# Aldo_ket_red domain-containing protein (LOC100723118) in Cavia porcellus [A0A286Y3P9]

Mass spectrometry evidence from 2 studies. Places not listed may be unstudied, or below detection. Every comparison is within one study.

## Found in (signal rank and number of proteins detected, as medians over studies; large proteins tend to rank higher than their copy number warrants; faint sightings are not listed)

  choroid: #480 of 6700 (1 study)
  retina: #820 of 6600 (1 study)
  sclera: #1100 of 6100 (1 study)
  cochlea: #600 of 1300 (1 study)